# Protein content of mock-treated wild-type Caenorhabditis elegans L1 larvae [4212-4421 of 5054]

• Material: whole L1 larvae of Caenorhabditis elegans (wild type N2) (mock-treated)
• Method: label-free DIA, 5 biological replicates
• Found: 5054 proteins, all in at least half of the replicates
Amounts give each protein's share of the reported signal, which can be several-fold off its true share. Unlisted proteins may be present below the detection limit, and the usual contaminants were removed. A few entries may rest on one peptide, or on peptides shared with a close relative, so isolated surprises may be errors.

4212. CELE_Y51F10.11, Uncharacterized protein [Q4W5H0] [8.2 ppm]
4213. otub-4, OTUBain deubiquitylating protease homolog [O44438] [8.2 ppm]
4214. CELE_F33G12.3, DUF1308 domain-containing protein [Q19987] [8.2 ppm]
4215. CELE_T27A3.7, Phorbol-ester/DAG-type domain-containing protein [P91501] [8.2 ppm]
4216. CELE_F47G3.3, KIF-binding protein [Q9GYN8] [8.2 ppm]
4217. CELE_F08B6.1, BPH_3 domain-containing protein [Q9TYS7] [8.2 ppm]
4218. ipla-3, Intracelllar PhosphoLipase A family [G5EBV1] [8.2 ppm]
4219. CELE_F13H10.5, glycerophosphocholine cholinephosphodiesterase [O45359] [8.2 ppm]
4220. dre-1, F-box protein dre-1 [Q94251] [8.1 ppm]
4221. algn-13, Asparagine Linked Glycosylation (ALG) homolog, Nematode [P92012] [8.1 ppm]
4222. CELE_F08D12.3, CC domain-containing protein [P91237] [8.1 ppm]
4223. perm-5, PERMeable eggshell [Q18867] [8.1 ppm]
4224. CELE_F36H9.7, UPAR/Ly6 domain-containing protein [Q8IA82] [8.1 ppm]
4225. CELE_Y69A2AR.31, GDNF/GAS1 domain-containing protein [Q95XG5] [8.1 ppm]
4226. CELE_M04G7.1, ShKT domain-containing protein [O44179] [8.1 ppm]
4227. mlcd-1, MaLonyl CoA Decarboxylase [Q20048] [8.1 ppm]
4228. dhhc-14, Palmitoyltransferase [H2KYE9] [8.1 ppm]
4229. slc-17.4, SLC (SoLute Carrier) homolog [Q8I4F6] [8.1 ppm]
4230. fbxa-136, F-box A protein [G5EF28] [8.1 ppm]
4231. C36E6.2, Next to BRCA1 central domain-containing protein [Q9BL99] [8 ppm]
4232. C07D10.5, PAP-associated domain-containing protein [Q17780] [8 ppm]
4233. paqr-2, Progestin and AdipoQ Receptor family [Q9N536] [8 ppm]
4234. C18B12.4, RING-type domain-containing protein [Q9XX98] [8 ppm]
4235. CELE_Y66D12A.24, MARVEL domain-containing protein [Q95PZ5] [8 ppm]
4236. CELE_ZC455.1, DH domain-containing protein [G5EEA0] [8 ppm]
4237. CELE_ZK909.6, Secreted phosphoprotein 24 [Q7YTT9] [8 ppm]
4238. spe-15, Myosin motor domain-containing protein [Q9TZI9] [8 ppm]
4239. CELE_M03F4.6, EB domain-containing protein [Q23015] [8 ppm]
4240. acl-8, ACyLtransferase-like [O16526] [8 ppm]
4241. C03D6.1, Piwi domain-containing protein [Q17600] [7.9 ppm]
4242. CELE_W10D9.6, Mediator of RNA polymerase II transcription subunit 21 [C0Z1Y2] [7.9 ppm]
4243. efl-2, Transcription factor efl-2 [A5HWA8] [7.9 ppm]
4244. CELE_F53H2.3, WW domain-containing protein [D7SFQ8] [7.9 ppm]
4245. pdf-1, Pigment dispersing factor homolog pdf-1 [G8JYC6] [7.9 ppm]
4246. tlp-1, Zinc finger protein tlp-1 [G5EGF8] [7.9 ppm]
4247. xpa-1, XPA (Xeroderma pigmentosum comp grp A) related [Q21302] [7.9 ppm]
4248. oac-59, O-ACyltransferase homolog [A3QMB6] [7.9 ppm]
4249. dpf-7, Dipeptidyl Peptidase Four (IV) family [H2L0B1] [7.8 ppm]
4250. C48E7.6, Chondroitin sulfate proteoglycan 4 [Q8IG72] [7.8 ppm]
4251. CELE_K09E4.2, dolichyl-P-Man:Man5GlcNAc2-PP-dolichol alpha-1,3-mannosyltransferase [E5QCI3] [7.8 ppm]
4252. ugt-51, UDP-GlucuronosylTransferase [O16506] [7.8 ppm]
4253. CELE_Y46G5A.18, R3H-associated N-terminal domain-containing protein [A5HWA5] [7.8 ppm]
4254. ing-3, Inhibitor of growth protein [Q9XWJ8] [7.8 ppm]
4255. nhr-64, Nuclear hormone receptor family member nhr-64 [O44960] [7.7 ppm]
4256. taf-11.1, TAF (TBP-associated transcription factor) family [Q20563] [7.7 ppm]
4257. btb-9, BTB (Broad/complex/Tramtrack/Bric a brac) domain protein [O16746] [7.7 ppm]
4258. CELE_Y42G9A.2, Secreted protein [Q9N4Z4] [7.7 ppm]
4259. oig-5, One IG domain [Q5WRK9] [7.7 ppm]
4260. acs-2, Fatty Acid CoA Synthetase family [O18693] [7.7 ppm]
4261. C54E10.6, Protein MNN4-like [O45316] [7.7 ppm]
4262. CELE_F59A6.10, TIL domain-containing protein [Q4TT99] [7.7 ppm]
4263. CELE_ZK688.11, Transmembrane protein [Q27GV3] [7.6 ppm]
4264. abts-4, Anion/Bicarbonate TranSporter family [H2L0C4] [7.6 ppm]
4265. CELE_T07F12.2, PA domain-containing protein [Q22322] [7.6 ppm]
4266. C09E8.1, Sodium-and chloride-dependent glycine transporter 2 [H2KYM8] [7.6 ppm]
4267. bus-17, Hexosyltransferase [G5EDB3] [7.6 ppm]
4268. CELE_M176.5, Venom protein [Q21548] [7.6 ppm]
4269. CELE_R11.2, Neuropeptide-Like Protein [O62346] [7.6 ppm]
4270. ugt-24, UDP-glucuronosyltransferase [O44149] [7.6 ppm]
4271. CELE_F30H5.3, BPTI/Kunitz inhibitor domain-containing protein [Q09983] [7.5 ppm]
4272. vap-1, Venom allergen-like protein [Q8MQ79] [7.5 ppm]
4273. CELE_T03D3.5, CUE domain-containing protein [O16979] [7.5 ppm]
4274. lsy-13, ING family member lsy-13 [A3QMD7] [7.5 ppm]
4275. CELE_F21C10.10, 3-hydroxyacyl-CoA dehydrogenase NAD binding domain-containing protein [Q19660] [7.5 ppm]
4276. CELE_ZK822.4, SXP/RAL-2 family protein Ani s 5-like cation-binding domain-containing protein [Q23615] [7.4 ppm]
4277. hpo-15, Amine oxidase domain-containing protein [O76383] [7.4 ppm]
4278. CELE_ZK185.5, Cation efflux protein cytoplasmic domain-containing protein [Q3V5H6] [7.4 ppm]
4279. tag-325, WW domain-containing protein tag-325 [P46941] [7.4 ppm]
4280. CELE_M01E5.2, Mitochondrial ribosome-associated GTPase 2 [O45691] [7.4 ppm]
4281. CELE_F53H8.3, Major facilitator superfamily (MFS) profile domain-containing protein [Q20734] [7.4 ppm]
4282. C39D10.2, Neuronal small secreted protein [Q18525] [7.4 ppm]
4283. CELE_ZK1193.2, Uncharacterized protein [Q23409] [7.4 ppm]
4284. slc-25a26, SLC (SoLute Carrier) homolog [Q18934] [7.4 ppm]
4285. clec-178, C-type LECtin [Q22591] [7.4 ppm]
4286. CELE_F13D2.1, Alpha-2-macroglobulin domain-containing protein [K8ESF0] [7.4 ppm]
4287. adpr-1, ADiPose (Drosophila obesity gene) Related [Q4W5Q8] [7.4 ppm]
4288. C26E6.12, OBG-type G domain-containing protein [Q95QU5] [7.3 ppm]
4289. CELE_M04C3.2, SNF2 N-terminal domain-containing protein [G1K101] [7.3 ppm]
4290. CELE_R05A10.3, DUF148 domain-containing protein [O45701] [7.3 ppm]
4291. hbl-1, Hunchback-like protein [Q9XYD3] [7.3 ppm]
4292. CELE_Y48G1C.12, Anaphase-promoting complex subunit 10 [Q2WF61] [7.3 ppm]
4293. chpf-2, Calcineurin-like EF-Hand Protein Family member [O16343] [7.3 ppm]
4294. CELE_W02H5.2, SOCS box domain-containing protein [A0A1I6CMB1] [7.3 ppm]
4295. grl-1, GRound-Like (Grd related) [O76386] [7.3 ppm]
4296. C52A10.2, Carboxylic ester hydrolase [Q95YC3] [7.3 ppm]
4297. CELE_Y41C4A.8, DUF3105 domain-containing protein [Q9XWU5] [7.3 ppm]
4298. oga-1, O-GlcNAc selective N-Acetyl-beta-D-glucosaminidase (O-GlcNAcase) [A8WFI7] [7.2 ppm]
4299. CELE_ZK792.4, ANK_REP_REGION domain-containing protein [Q23595] [7.2 ppm]
4300. ppk-3, PIP Kinase [G5ED98] [7.2 ppm]
4301. orc-3, ORC (Origin Recognition Complex) subunit [Q95Y69] [7.2 ppm]
4302. sqv-6, Xylosyltransferase sqv-6 [Q965Q8] [7.2 ppm]
4303. CELE_Y22D7AL.9, Tetratricopeptide repeat protein 7B [Q965Q2] [7.2 ppm]
4304. arrd-13, ARRestin Domain protein [O17982] [7.2 ppm]
4305. rsy-1, Regulator of SYnapse formation [A8XQ35] [7.2 ppm]
4306. crn-5, Exosome complex component RRP46 homolog [G5EG59] [7.2 ppm]
4307. rbg-3, RaB GAP related [Q17491] [7.2 ppm]
4308. CELE_F55G1.5, SLC (SoLute Carrier) homolog [Q20847] [7.1 ppm]
4309. fbxa-31, F-box A protein [A4F330] [7.1 ppm]
4310. cgp-1, GTP-binding protein cgp-1 [Q18905] [7.1 ppm]
4311. CELE_F19B10.1, FAM192A_Fyv6_N domain-containing protein [O02076] [7.1 ppm]
4312. klu-2, KLUmpfuss related [O02050] [7 ppm]
4313. CELE_ZC123.4, Protein kinase domain-containing protein [H2L0S6] [7 ppm]
4314. igeg-1, IG (Immunoglobulin), EGF and transmmembrane domain [U4PAZ4] [7 ppm]
4315. CELE_Y39A1A.20, Uncharacterized protein [Q9XX30] [7 ppm]
4316. CELE_D2005.6, MARVEL domain-containing protein [Q93411] [7 ppm]
4317. CELE_E01G6.2, Uncharacterized protein [Q19022] [7 ppm]
4318. nlp-8, Neuropeptide-like protein nlp-8 [Q93409] [7 ppm]
4319. C04E6.11, RAP domain-containing protein [O01470] [7 ppm]
4320. CELE_M01F1.9, Arrestin_N domain-containing protein [Q7YWW8] [6.9 ppm]
4321. CELE_F21F3.6, DUF4149 domain-containing protein [P91269] [6.9 ppm]
4322. C50F4.6, Cold-shock protein [Q18742] [6.9 ppm]
4323. ssu-2, Suppressor of Stomatin mutant Uncoordination [A0A061ADP1] [6.9 ppm]
4324. taf-8, TAF (TBP-associated transcription factor) family [Q7YTH5] [6.9 ppm]
4325. sek-6, SAPK/ERK kinase [O01706] [6.9 ppm]
4326. skpo-2, ShK domain and PerOxidase domain containing protein [P91060] [6.9 ppm]
4327. parp-1, Poly [ADP-ribose] polymerase 1 [Q9N4H4] [6.9 ppm]
4328. ugt-50, Putative UDP-glucuronosyltransferase ugt-50 [Q22295] [6.9 ppm]
4329. ikke-1, Inhibitor of nuclear factor kappa-B kinase epsilon subunit homolog 1 [P32742] [6.9 ppm]
4330. CELE_R90.1, Protein kinase domain-containing protein [Q22033] [6.8 ppm]
4331. nlp-19, Neuropeptide-Like Protein [Q8MQ06] [6.8 ppm]
4332. ift-74, IFT (Chlamydomonas IntraFlagellar Transport) homolog [Q18106] [6.8 ppm]
4333. lurp-1, LU (Ly6 Urokinase plasminogen) domain Receptor-related Protein [Q20401] [6.8 ppm]
4334. fbxa-128, F-box A protein [Q9U2D3] [6.7 ppm]
4335. CELE_F33G12.6, PPM-type phosphatase domain-containing protein [H2KZ15] [6.7 ppm]
4336. tag-243, Costars domain-containing protein [A0A1I6CM93] [6.7 ppm]
4337. CELE_F15D3.6, PRELI/MSF1 domain-containing protein [O62173] [6.7 ppm]
4338. CELE_ZC581.9, Protein kinase domain-containing protein [A0A1N7SYQ4] [6.7 ppm]
4339. CELE_K05B2.4, Acyl-coenzyme A thioesterase 1-like [Q9GYN3] [6.7 ppm]
4340. ttr-43, TransThyretin-Related family domain [Q95QW9] [6.7 ppm]
4341. glb-15, GLoBin related [Q20015] [6.7 ppm]
4342. CELE_H41C03.3, Uncharacterized protein [O76634] [6.7 ppm]
4343. CELE_R11D1.10, FYVE-type domain-containing protein [Q21938] [6.7 ppm]
4344. idi-1, Isopentenyl Diphosphate Isomerase [G5EFQ1] [6.6 ppm]
4345. lon-2, LONg [Q18530] [6.6 ppm]
4346. cpt-6, Carnitine Palmitoyl Transferase [Q23066] [6.6 ppm]
4347. CELE_R06A10.4, Protein kinase domain-containing protein [O44747] [6.6 ppm]
4348. C44C10.11, Rhoptry protein [Q5TYJ7] [6.6 ppm]
4349. fbxa-14, F-box A protein [Q9GR36] [6.6 ppm]
4350. C06B8.2, Nucleotid_trans domain-containing protein [G5ECJ3] [6.6 ppm]
4351. C09E7.7, RING-type domain-containing protein [Q9N5Y7] [6.6 ppm]
4352. CELE_F02C12.1, ZZ-type domain-containing protein [Q19107] [6.6 ppm]
4353. CELE_ZC328.3, VASt domain-containing protein [H2L0J6] [6.6 ppm]
4354. tank-1, Poly [ADP-ribose] polymerase tankyrase [Q9TXQ1] [6.6 ppm]
4355. scrm-4, Phospholipid scramblase [O62149] [6.5 ppm]
4356. CELE_F27D4.6, C2H2-type domain-containing protein [A9QY27] [6.5 ppm]
4357. aat-2, Amino Acid Transporter [Q19151] [6.5 ppm]
4358. gpa-18, G Protein, Alpha subunit [V6CLB7] [6.5 ppm]
4359. glb-10, GLoBin related [Q18311] [6.5 ppm]
4360. CELE_Y46G5A.35, Alpha-ketoglutarate-dependent dioxygenase AlkB-like domain-containing protein [Q7YWP5] [6.5 ppm]
4361. CELE_F39H12.2, ANAPC4_WD40 domain-containing protein [Q20197] [6.5 ppm]
4362. CELE_D1081.7, HTH OST-type domain-containing protein [A5Z2T6] [6.4 ppm]
4363. C35A11.4, Major facilitator superfamily (MFS) profile domain-containing protein [O16547] [6.4 ppm]
4364. oxa-1, OXA mitochondrial inner membrane insertase homolog [O02207] [6.4 ppm]
4365. unc-31, Calcium-dependent secretion activator [Q23658] [6.4 ppm]
4366. CELE_K05C4.7, Armadillo repeat-containing protein 1 [Q9XUU5] [6.4 ppm]
4367. ric-7, CRAL-TRIO domain-containing protein [Q1ZXS6] [6.4 ppm]
4368. CELE_Y34B4A.5, DUF19 domain-containing protein [Q95Y27] [6.4 ppm]
4369. nmtn-1, NeMiTiN (Neuronal enriched MAP interacting protein) homolog [H2KZG7] [6.4 ppm]
4370. rhgf-1, RHo Guanine nucleotide exchange Factor [G5EFE1] [6.4 ppm]
4371. slc-17.1, SLC (SoLute Carrier) homolog [Q23514] [6.3 ppm]
4372. CELE_K04C1.2, SAM domain-containing protein [Q9XVV7] [6.3 ppm]
4373. C56A3.4, RING-type domain-containing protein [Q18875] [6.3 ppm]
4374. CELE_Y57G11C.22, PRKCA-binding protein [O18246] [6.3 ppm]
4375. trak-1, TRAK1 and TRAK2 related [P91503] [6.3 ppm]
4376. scl-2, SCP-Like extracellular protein [Q20603] [6.3 ppm]
4377. nhr-70, Nuclear Hormone Receptor family [G5EEL3] [6.3 ppm]
4378. CELE_T09B4.2, Torsin-1B [O02163] [6.3 ppm]
4379. CELE_T23B3.1, Movement protein [P91492] [6.3 ppm]
4380. zen-4, Kinesin-like protein [G5EC43] [6.3 ppm]
4381. CELE_R10H10.4, DUF3149 domain-containing protein [Q21914] [6.3 ppm]
4382. scav-6, SCAVenger receptor (CD36 family) related [Q19140] [6.3 ppm]
4383. hcp-2, HoloCentric chromosome binding Protein [Q22257] [6.2 ppm]
4384. C11H1.3, RING-type E3 ubiquitin transferase [Q17911] [6.2 ppm]
4385. CELE_F43H9.3, Poly(A) RNA polymerase mitochondrial-like central palm domain-containing protein [Q20377] [6.2 ppm]
4386. suds-3, DUF2040 domain-containing protein [Q564Z8] [6.2 ppm]
4387. C17D12.7, PeriCentriolar MatriX Deficient [O62071] [6.2 ppm]
4388. C03H5.5, TPR_REGION domain-containing protein [O16656] [6.2 ppm]
4389. rpm-1, E3 ubiquitin-protein ligase rpm-1 [Q17551] [6.2 ppm]
4390. CELE_F38B7.2, CX domain-containing protein [A5Z2T1] [6.2 ppm]
4391. CELE_M28.10, Flo11 domain-containing protein [Q8I116] [6.2 ppm]
4392. C25H3.11, Uncharacterized protein [Q9BIA3] [6.1 ppm]
4393. max-1, MAX-1A [G5ED24] [6.1 ppm]
4394. frm-7, FERM domain (Protein4.1-ezrin-radixin-moesin) family [Q9XXK4] [6.1 ppm]
4395. C04F12.5, Activin_recp domain-containing protein [Q9XVE8] [6.1 ppm]
4396. cyp-32a1, CYtochrome P450 family [Q27472] [6.1 ppm]
4397. bcl-11, Mammalian BCL (B cell lymphoma) gene homologs [A9D4E4] [6 ppm]
4398. B0336.7, THAP-type domain-containing protein [H2KY76] [6 ppm]
4399. CELE_Y38F1A.2, E3 ubiquitin-protein ligase RNF170 [Q9XWM0] [6 ppm]
4400. smg-7, DNA/RNA-binding domain-containing protein [G5EF47] [6 ppm]
4401. C06B3.6, DUF3444 domain-containing protein [Q17705] [6 ppm]
4402. C14H10.2, JAKMIP_CC3 domain-containing protein [G5EDI1] [6 ppm]
4403. CELE_Y17G7B.8, F-box domain-containing protein [Q9XXI8] [6 ppm]
4404. CELE_T25G12.6, VWFA domain-containing protein [Q22783] [6 ppm]
4405. CELE_F23D12.3, SCP domain-containing protein [Q19759] [5.9 ppm]
4406. CELE_F43C11.9, Enhanced Nuclear RnaI (RNAi), T. Duchaine [Q9U5C0] [5.9 ppm]
4407. C28G1.6, RING-type domain-containing protein [Q8MQB4] [5.9 ppm]
4408. sod-4, Extracellular superoxide dismutase [Cu-Zn] [P34461] [5.9 ppm]
4409. rab-37, RAB family [A0A0K3ASU7] [5.9 ppm]
4410. CELE_R173.3, Carboxylesterase type B domain-containing protein [Q22008] [5.9 ppm]
4411. CELE_M79.2, Phospholipid/glycerol acyltransferase domain-containing protein [G5EE59] [5.8 ppm]
4412. CELE_ZK131.11, TORC_N domain-containing protein [G5ECV7] [5.8 ppm]
4413. CELE_F36H9.4, TIL domain-containing protein [O16620] [5.8 ppm]
4414. C53D6.6, HAT C-terminal dimerisation domain-containing protein [Q18809] [5.8 ppm]
4415. CELE_F25E5.8, S39A8 protein [H2KYV5] [5.8 ppm]
4416. CELE_F27E5.7, DUF2147 domain-containing protein [A5Z2S2] [5.8 ppm]
4417. fkb-7, Peptidylprolyl isomerase [O61826] [5.8 ppm]
4418. CELE_Y58A7A.1, Copper transport protein [D6RYD3] [5.8 ppm]
4419. tbc-18, TBC (Tre-2/Bub2/Cdc16) domain family [Q94222] [5.8 ppm]
4420. CELE_F28D9.4, Transmembrane protein 242 [D5MNM9] [5.8 ppm]
4421. lyst-1, LYSosomal Trafficking regulator protein [G5EFC7] [5.8 ppm]